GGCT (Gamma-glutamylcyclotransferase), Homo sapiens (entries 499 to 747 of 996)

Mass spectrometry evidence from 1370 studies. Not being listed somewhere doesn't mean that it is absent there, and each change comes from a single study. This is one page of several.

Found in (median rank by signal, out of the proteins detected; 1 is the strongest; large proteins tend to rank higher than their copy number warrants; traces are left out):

  RD cells (Homo sapiens with Enterovirus A71) — #1300 of 2600 (1 study)
  kidney tubular epithelial cells — #2400 of 9200 (1 study)
  CFPAC-1 cells — #1200 of 2200 (2 studies, 1100 to 1200)
  type 1 skeletal muscle fibers — #1100 of 1900 (1 study)
  H292 cells — #1000 of 1700 (1 study)
  CCRF-CEM cells — #1500 of 3600 (1 study)
  iPSC-derived astrocytes — #2000 of 6900 (3 studies, 2000 to 2900)
  foreskin fibroblasts — #2100 of 7200 (1 study)
  subcutaneous adipose tissue — #1600 of 3900 (3 studies, 890 to 2100)
  MO3.13 cells — #1200 of 2400 (2 studies, 1000 to 1400)
  adrenal gland — #2000 of 6300 (3 studies, 1800 to 5100)
  lung — #1900 of 5800 (5 studies, 95 to 2700)
  THP-1 macrophages (Homo sapiens with Vaccinia virus) — #2100 of 7200 (1 study)
  thoracic aorta — #2100 of 6800 (1 study)
  glioblastoma stem cells — #1500 of 3400 (1 study)
  trophoblast stem cells — #1800 of 5200 (2 studies, 1200 to 2400)
  HK-2 cells — #1700 of 4600 (2 studies, 930 to 2500)
  AMO-1 cells — #1800 of 5300 (1 study)
  PLB-985 cells — #1900 of 5900 (1 study)
  retinal pigment epithelium — #2100 of 7100 (1 study)
  N/TERT keratinocytes — #1700 of 4700 (1 study)
  LX-2 cells — #2200 of 7300 (2 studies, 1700 to 2600)
  iPSC-derived endothelial cells — #2100 of 6700 (1 study)
  ileum — #1500 of 3500 (1 study)
  A549-ACE2 cells (Homo sapiens with Severe acute respiratory syndrome coronavirus 2) — #1900 of 5700 (3 studies, 720 to 2200)
  HFFF2 cells (Homo sapiens with Human betaherpesvirus 5) — #2100 of 6800 (1 study)
  SGBS preadipocytes — #1300 of 2600 (1 study)
  ventricular zone — #1300 of 2600 (1 study)
  A549-ACE2 cells — #1900 of 5700 (3 studies, 900 to 2000)
  HBEC3-KT cells — #1800 of 4600 (1 study)
  UT-7 cells — #2000 of 5900 (1 study)
  meningioma — #1200 of 2100 (1 study)
  adipocytes — #1600 of 3700 (2 studies, 1200 to 2000)
  drain fluid — #1000 of 1500 (1 study)
  BT40 cells — #1800 of 4600 (1 study)
  Ewing sarcoma xenograft tumors (Homo sapiens with Mus musculus) — #2000 of 5600 (1 study)
  type 2 skeletal muscle fibers — #1100 of 1900 (1 study)
  Ewing sarcoma cells — #2200 of 7300 (1 study)
  chronic lymphocytic leukemia cells — #1600 of 3800 (3 studies, 1400 to 1700)
  pancreatic β-like cell spheroids — #1300 of 2400 (1 study)
  HepG2 cells — #2000 of 5800 (19 studies, middle half 1400 to 2200)
  SUP-T1 cells — #1400 of 2700 (2 studies, 1200 to 1500)
  KBM-7 cells — #2300 of 7500 (1 study)
  peripheral blood leukemia cells — #2000 of 5600 (3 studies)
  MOLT-16 cells — #1500 of 3400 (1 study)
  2102Ep cells — #1500 of 3200 (1 study)
  cancer-associated fibroblasts — #2200 of 6700 (2 studies, 2000 to 2400)
  293T cells (Homo sapiens with Severe acute respiratory syndrome coronavirus 2) — #2300 of 7600 (1 study)
  SK-N-BE(2) cells (Homo sapiens with Human alphaherpesvirus 3) — #2000 of 5600 (1 study)
  PEER cells — #1600 of 3400 (1 study)
  diffuse intrinsic pontine glioma cells — #1600 of 3800 (1 study)
  stem cell-derived islets — #1800 of 4700 (1 study)
  right atrium — #1900 of 5200 (2 studies, 1900 to 2000)
  RD cells — #2400 of 7700 (2 studies, 1400 to 3300)
  QBI-293 cells — #2200 of 7000 (1 study)
  ML-2 cells — #2100 of 5800 (1 study)
  PeTa cells — #1600 of 3700 (1 study)
  U251 cells — #2000 of 5400 (3 studies, 1500 to 2200)
  left atrium — #2000 of 5300 (1 study)
  peripheral blood AML blasts — #2000 of 5500 (1 study)
  H1975 cells — #1500 of 3000 (1 study)
  OCI-AML5 cells — #2100 of 5900 (1 study)
  293T cells — #2400 of 7600 (1 study)
  thymus — #1500 of 3100 (1 study)
  SK-N-SH cells (Homo sapiens with West Nile virus) — #1500 of 3200 (1 study)
  ES-2 cells — #1900 of 4800 (1 study)
  KARPAS-45 cells — #1600 of 3400 (1 study)
  PNT1A cells — #2000 of 5300 (1 study)
  pericytes (Homo sapiens with Severe acute respiratory syndrome coronavirus 2) — #2200 of 6500 (1 study)
  HPNE cells — #1900 of 4900 (1 study)
  KM12 cells — #2000 of 5500 (2 studies, 1000 to 3000)
  hepatocytes — #1800 of 4100 (7 studies, 1200 to 2900)
  CD4+ CAR-T cells — #2000 of 5100 (1 study)
  ECRF24 cells — #1600 of 3300 (1 study)
  CD34+ bone marrow cells — #1800 of 4100 (1 study)
  circulating osteoprogenitor cells — #1500 of 2900 (1 study)
  HMC3 cells — #2500 of 8200 (1 study)
  brown adipocytes — #1500 of 3100 (1 study)
  air-liquid interface bronchial epithelial cultures (Homo sapiens with Rhinovirus C) — #1200 of 1900 (1 study)
  temporal lobe — #1700 of 3800 (1 study)
  rectal cancer — #1800 of 4000 (1 study)
  SK-N-SH cells — #1600 of 3300 (1 study)
  coronary artery endothelial cells — #1900 of 4700 (3 studies, 1300 to 2000)
  SKOV3-IP1 cells — #2200 of 6300 (1 study)
  HMEC-1 cells — #1600 of 3300 (1 study)
  pericytes (Homo sapiens with Human immunodeficiency virus 1 with Severe acute respiratory syndrome coronavirus 2) — #2300 of 6500 (1 study)
  HFF-1 cells — #2100 of 5400 (3 studies, 1700 to 3400)
  colorectal adenoma — #2000 of 5200 (2 studies, 1600 to 2500)
  UPMM3 cells — #1600 of 3200 (1 study)
  CD8+ CAR-T cells — #2200 of 6400 (1 study)
  sputum — #1200 of 1800 (3 studies, 590 to 1700)
  CD4+CCR6+ T cells — #2000 of 5000 (1 study)
  UM-UC-3 cells — #2000 of 5200 (1 study)
  cortical neurons — #1300 of 2200 (1 study)
  HFFF-TERT fibroblasts (Homo sapiens with Human betaherpesvirus 5) — #2400 of 7000 (2 studies)
  pericytes — #2300 of 6500 (1 study)
  KCNR cells — #2700 of 8700 (1 study)
  mesenchymal stem cells — #2400 of 6900 (2 studies, 1600 to 3100)
  1321N1 cells — #3000 of 11000 (1 study)
  ACH-3P cells — #1500 of 2600 (1 study)
  umbilical cord blood — #1300 of 2200 (1 study)
  THP-1 cells (Homo sapiens with Semliki Forest virus) — #2000 of 4900 (1 study)
  A549-ACE2 cells (Homo sapiens with Severe acute respiratory syndrome-related coronavirus) — #2200 of 5700 (1 study)
  cultured breast cell line — #2400 of 6900 (1 study)
  Huh7 cells (Homo sapiens with Dengue virus) — #1200 of 1800 (1 study)
  aortic valve — #1800 of 3800 (1 study)
  infected red blood cells (Plasmodium falciparum with Homo sapiens) — #1300 of 1900 (1 study)
  RPE1 cells — #1800 of 3800 (4 studies, 930 to 2300)
  brain microvascular endothelial cells — #2000 of 4900 (5 studies, 1400 to 2200)
  neuroblastoma cells — #1800 of 3800 (1 study)
  ovarian carcinoma — #1900 of 4400 (1 study)
  HEL cells — #2200 of 5500 (1 study)
  P12-ICHIKAWA cells — #1700 of 3300 (1 study)
  exocrine pancreas — #2200 of 5800 (2 studies, 1700 to 2800)
  BJ-5ta cells — #2300 of 6400 (1 study)
  motor cortex — #1600 of 3000 (1 study)
  glioblastoma tumor — #1600 of 3100 (1 study)
  Huh7 cells — #2500 of 7400 (9 studies, middle half 1500 to 2700)
  BT12 cells — #1400 of 2400 (1 study)
  bone marrow mesenchymal stem cells — #2500 of 7100 (1 study)
  Huh7 cells (Homo sapiens with SARS coronavirus) — #2400 of 6500 (1 study)
  dermal lymphatic endothelial cells — #2000 of 4600 (1 study)
  pancreatic tumor stroma — #1300 of 1900 (1 study)
  IMR-90 cells — #2600 of 7500 (1 study)
  JHOC-5 cells — #2500 of 6900 (2 studies, 1700 to 3200)
  HUVEC-CS cells — #2300 of 5900 (1 study)
  OCI cells — #1600 of 2900 (1 study)
  cultured cancer cells — #2700 of 8300 (1 study)
  ARPE-19 cells — #2400 of 6600 (2 studies, 1700 to 3100)
  oral squamous cell carcinoma — #2000 of 4600 (1 study)
  colon organoids — #1700 of 3300 (3 studies, 450 to 3000)
  giant cell tumor of bone cells — #2500 of 7000 (1 study)
  SK-OV-3 cells — #2100 of 4800 (3 studies, 1800 to 2400)
  WI-38 cells — #1500 of 2500 (1 study)
  NCI-H1650 cells — #1700 of 3300 (1 study)
  SK-HEP-1 cells — #1800 of 3600 (1 study)
  OVCAR-3 cells — #2800 of 8700 (2 studies, 1200 to 4400)
  medulloblastoma — #2600 of 7700 (2 studies, 1300 to 4000)
  bone marrow plasma cells — #2100 of 4900 (2 studies, 1900 to 2400)
  OVSAHO cells — #2100 of 5000 (1 study)
  Huh7 cells (Homo sapiens with MERS coronavirus) — #2500 of 6900 (1 study)
  infrarenal aorta — #1500 of 2300 (1 study)
  T24 cells — #1700 of 3000 (3 studies, 1000 to 2100)
  RC-K8 cells — #2700 of 7800 (1 study)
  RPTEC/TERT1 cells — #1900 of 4000 (1 study)
  hTERT RPE-1 cells — #2600 of 7100 (3 studies, 1200 to 2700)
  lentoid bodies — #2900 of 8700 (1 study)
  OVCAR-8 cells — #2400 of 6300 (2 studies, 2000 to 2900)
  3D bone model — #1800 of 3300 (1 study)
  B cells — #1700 of 2900 (3 studies, 280 to 1900)
  pancreatic islets — #2100 of 4700 (3 studies, 1400 to 4000)
  differentiated neurons — #1800 of 3200 (1 study)
  MAST109 cells — #2900 of 8700 (1 study)
  colon — #2100 of 4400 (6 studies, 1200 to 3200)
  OCI-AML3 cells — #2100 of 4300 (3 studies, 1800 to 2700)
  left ventricle myocardium — #1600 of 2700 (1 study)
  Mast97 cells — #2900 of 8700 (1 study)
  fibroblasts (Homo sapiens with Murine respirovirus) — #2700 of 7300 (1 study)
  osteosarcoma cells — #2600 of 7100 (1 study)
  internal thoracic artery endothelial cells — #1700 of 3000 (1 study)
  fibroblasts — #2700 of 7300 (3 studies, 2600 to 3800)
  interventricular septum — #2300 of 5400 (1 study)
  NLF cells — #1900 of 3600 (1 study)
  glioblastoma — #1900 of 3600 (7 studies, 700 to 4200)
  intestine — #1500 of 2200 (1 study)
  astrocytes — #1800 of 3200 (2 studies, 1100 to 2500)
  cortical organoids — #2200 of 4900 (4 studies, 1500 to 2300)
  iPSC-derived retinal pigment epithelium — #2800 of 7600 (1 study)
  LM3 cells — #2300 of 5300 (1 study)
  HSB-2 cells — #1800 of 3300 (1 study)
  liver spheroids — #2500 of 5900 (1 study)
  EA.hy926 cells — #2900 of 7900 (2 studies, 2800 to 2900)
  MRC-5 cells (Homo sapiens with Simian adenovirus Y25 with Severe acute respiratory syndrome coronavirus 2) — #2500 of 5900 (1 study)
  C3A cells — #1900 of 3400 (1 study)
  1BR3-hTERT cells — #2800 of 7400 (1 study)
  pancreas — #2400 of 5400 (4 studies, 170 to 3400)
  cytotrophoblast progenitor cells — #1800 of 2900 (1 study)
  induced regulatory T cells — #1900 of 3500 (1 study)
  CD8+ T cells — #1700 of 2600 (3 studies, 110 to 1700)
  bone marrow mesenchymal progenitor cells — #1900 of 3500 (1 study)
  MRC-5 cells — #2300 of 4700 (2 studies, 2000 to 2500)
  UPMM2 cells — #1800 of 3000 (1 study)
  gingival fibroblasts (Homo sapiens with Human alphaherpesvirus 1) — #2400 of 5200 (1 study)
  SCC13 cells — #2200 of 4400 (1 study)
  H4 cells — #2400 of 5100 (1 study)
  SCaBER cells — #2500 of 5400 (1 study)
  KGN cells — #2100 of 4100 (3 studies, 870 to 2200)
  kidney organoids — #2100 of 3800 (2 studies, 1400 to 2800)
  RS4;11 cells — #2600 of 5800 (1 study)
  tumor pericytes — #2500 of 5600 (1 study)
  monocytes — #1800 of 2900 (4 studies, 420 to 1900)
  OMM2.3 cells — #1900 of 3300 (1 study)
  heart left ventricle — #2800 of 6800 (2 studies, 2300 to 3300)
  osteoblasts — #2900 of 7100 (1 study)
  heart — #2200 of 4200 (3 studies, 1100 to 2300)
  skeletal muscle myotubes — #2000 of 3600 (1 study)
  renal proximal tubular epithelial cells — #3000 of 7500 (1 study)
  KYSE-270 cells — #3100 of 8300 (1 study)
  dermal microvascular endothelial cells — #2800 of 6700 (2 studies, 2500 to 3200)
  HFFF-TERT fibroblasts (Homo sapiens with Vaccinia virus) — #2900 of 6900 (2 studies, 2500 to 3300)
  bladder cancer cell lines — #2400 of 4900 (1 study)
  olfactory neuroepithelial cells — #1900 of 2900 (1 study)
  right ventricle myocardium — #1800 of 2600 (1 study)
  NCI-H838 cells — #1900 of 3100 (1 study)
  U-87 MG cells — #3100 of 7900 (2 studies, 2400 to 3800)
  monocytes (Homo sapiens with Zika virus) — #1900 of 2800 (1 study)
  skin tumor — #2800 of 6500 (1 study)
  dental pulp stem cells — #2300 of 4400 (1 study)
  renal proximal tubular epithelial cells (Homo sapiens with BK polyomavirus) — #3000 of 7500 (1 study)
  memory T cells — #2600 of 5500 (1 study)
  HFFF-TERT fibroblasts — #2900 of 6900 (2 studies, 2500 to 3300)
  bone marrow mesenchymal stromal cells — #2700 of 5800 (1 study)
  bronchial epithelial cells — #2400 of 4600 (2 studies, 1400 to 3400)
  nasal mucosa — #2200 of 4000 (1 study)
  OV81.2 cells — #3000 of 7200 (1 study)
  pluripotent stem cell-derived neurons — #2300 of 4100 (1 study)
  epithelial cells — #1900 of 2900 (1 study)
  Patu-T cells — #1900 of 2800 (1 study)
  iPSC-derived myoblasts — #2700 of 5700 (1 study)
  spleen — #2000 of 3200 (1 study)
  pancreatic neuroendocrine neoplasm — #3000 of 7000 (1 study)
  paraganglioma — #2100 of 3500 (1 study)
  low-density neutrophils — #2100 of 3200 (1 study)
  hepatocyte spheroids — #2000 of 3200 (3 studies, 2000 to 2100)
  A549 cells (Homo sapiens with Human adenovirus C serotype 5) — #2700 of 5600 (1 study)
  bone marrow stromal stem cells — #2200 of 3700 (1 study)
  naive pluripotent stem cells — #2400 of 4300 (1 study)
  TT cells — #3300 of 8100 (1 study)
  WPMY-1 cells — #2100 of 3100 (1 study)
  JJN-3 cells — #3400 of 8400 (1 study)
  meibomian gland carcinoma cells — #2300 of 3800 (1 study)
  DKFZ-BT40 cells — #2800 of 5600 (1 study)
  skin fibroblasts — #2500 of 4500 (5 studies, 2500 to 3800)
  Hs 578T cells — #2800 of 5800 (1 study)
  451Lu cells — #2400 of 4000 (1 study)
  acute myeloid leukemia cells — #2500 of 4300 (1 study)
  iPSC-derived cardiac cells — #3100 of 6800 (1 study)
  pancreatic tumor epithelium — #2100 of 3200 (1 study)
  CD3+ T cells — #2100 of 3100 (1 study)
  H226 cells — #2100 of 3100 (1 study)
  endothelial cells — #2500 of 4300 (1 study)
  PEO1 cells — #3100 of 6300 (1 study)
  DKFZ-BT66 cells — #2900 of 5700 (1 study)
  naive T cells — #2800 of 5400 (1 study)
  2-cell embryo — #3000 of 6100 (1 study)
  BxPC-3 cells — #2300 of 3300 (3 studies, 520 to 2300)
  myotubes — #2700 of 4800 (1 study)
  HFFF2 cells — #3300 of 6700 (1 study)
  myoblasts — #2300 of 3400 (1 study)